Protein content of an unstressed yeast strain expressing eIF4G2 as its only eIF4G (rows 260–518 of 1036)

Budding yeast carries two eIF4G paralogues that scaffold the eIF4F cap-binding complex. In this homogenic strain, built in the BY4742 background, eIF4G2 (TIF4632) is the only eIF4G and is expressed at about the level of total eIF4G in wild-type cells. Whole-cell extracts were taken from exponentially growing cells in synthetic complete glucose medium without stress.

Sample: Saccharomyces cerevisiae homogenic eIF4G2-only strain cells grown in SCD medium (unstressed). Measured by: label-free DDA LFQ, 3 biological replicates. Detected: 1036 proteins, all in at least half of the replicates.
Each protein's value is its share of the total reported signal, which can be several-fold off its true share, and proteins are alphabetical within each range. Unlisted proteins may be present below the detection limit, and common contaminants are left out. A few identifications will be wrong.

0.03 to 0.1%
AAC1
APA1
APE3
APT1
ARO2
CCT2
DAK1
DBP2
DPM1
DSK2
DUG1
ECM33
FRS2
FUN12
GAS1
GDH1
GFA1
GLY1
GVP36
HIS1
HSP104
HTS1
HXT3
IDH2
ILS1
ILV2
ILV6
KAP123
LEU4
LIA1
MES1
MET17
MIR1
MRH1
NOP56
NOP58
NTF2
OXP1
PDA1
PDI1
PFY1
PIL1
PMI40
PNC1
PRE6
PRO2
PRO3
PRS3
PST2
PUB1
PYC2
RIM1
RNA1
RPL42B/RPL42A
RPT2
SAC6
SBP1
SEC27
SEC61
SGT2
SIS1
SMT3
SSS1
SUP45
THR1
TIF34
TIF35
TIF5
TIF6
TPK2/TPK3
TPS1
TYS1
UBC4/UBC5
URA2
VAS1
VMA5
WTM1
YCF1
YDL124W
YHB1
YHR020W
YMR226C
YNK1
YOP1

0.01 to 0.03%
ADE13
ADE16
ADE57
ADH6
AHA1
AIP1
ALD4
ARC19
ARC35
ARF2
ARG1
ARP2
ARP3
ARX1
ASN1
ASP1
BFR1
BGL2
BRX1
CBF5
CCT3
CCT4
CCT5
CCT6
CCT7
CCT8
CIT1
CLU1
COP1
CPR3
DHH1
DYS1
EHT1
EMP24
ERG11
ERG2
ERG6
FAA1
FKS1/GSC2
FPR3
FPR4
FRD1
FUM1
GAR1
GCN1
GDI1
GET3
GLK1
GLN4
GLR1
GPP2
GRE3
GRX3
GSF2
HCH1
HEK2
HEM2
HRI1
HSP10
HSP82
HXK1
IDH1
IDI1
IDP1
ILV1
ISW2
KEL3
KES1
LEU1
LHP1
LPD1
LSP1
LYS12
MAP1
MCK1
MHP1
MRI1
MVD1
NAP1
NIP1
NSR1
PAA1
PEP4
PGM1
PGM2
PMT1
PMT2
POL30
PRE1
PRE2
PRE3
PRE5
PRE7
PRE8
PRE9
PRS1
PRT1
PWP2
RET2
RFC4
RHO1
RLI1
RLP7
RNR1
RPB2
RPC10
RPC40
RPN1
RPN10
RPN11
RPN2
RPN3
RPN5
RPN6
RPO31
RPS21B
RPS29B
RPT1
RPT3
RPT4
RPT5
RPT6
RVB1
RVB2
SCL1
SEC21
SEC23
SEC26
SEC31
SEC4
SER1
SFA1
SFM1
SHB17
SNU13
SOL3
SPT6
SRP1
SRV2
SSH1
SUI1
SUI2
SUI3
SUP35
TCP1
TIF11
TIM44
TOM22
TOM70
TRP2
TRX1
TUB1
TUF1
URA5
URA7
VMA13
VMA8
VPS1
VTC1
WRS1
YER156C
YGR054W
YHM2
YIP3
YKT6
YLR179C
YMR099C
YMR315W
YNL247W
YPL225W
YPR1
YPT32
YPT7
YRB1
ZWF1